# BT_0981 – Two-component system sensor histidine kinase/response regulator, hybrid (One component system) in Bacteroides thetaiotaomicron

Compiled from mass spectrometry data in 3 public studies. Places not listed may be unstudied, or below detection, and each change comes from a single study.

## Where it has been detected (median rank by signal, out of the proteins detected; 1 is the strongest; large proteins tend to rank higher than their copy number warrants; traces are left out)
- cultured cells: #940 of 2100 (2 studies, 610 to 1300)

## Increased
- egg-white protein vs glucose as sole carbon source [Bacteroides thetaiotaomicron VPI-5482 cultures in minimal medium]: 2.2× (n=3)

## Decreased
- co-culture with Agathobacter rectalis vs mono-culture [Bacteroides thetaiotaomicron grown anaerobically in mGAM medium]: 1.7× (n=4)